Rattus norvegicus Alkbh8 tRNA (carboxymethyluridine(34)-5-O)-methyltransferase [A0ABK0LFY7]

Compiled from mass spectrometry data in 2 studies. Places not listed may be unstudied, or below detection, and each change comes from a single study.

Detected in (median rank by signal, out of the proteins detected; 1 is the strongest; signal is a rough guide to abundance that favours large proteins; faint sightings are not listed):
INS-1E cells  #5500 of 10000 (1 study)
heart primordium  #4800 of 7200 (1 study)

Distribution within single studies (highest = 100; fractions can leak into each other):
fractions of INS-1E cells: cytoplasm 100, whole 37, membranes 9, nucleus 5

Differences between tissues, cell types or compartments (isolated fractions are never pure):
cytoplasm vs total lysate [Rattus norvegicus INS-1E cells]: 2× higher (n=3)
membrane fraction vs total lysate [Rattus norvegicus INS-1E cells]: 5.2× lower (n=3)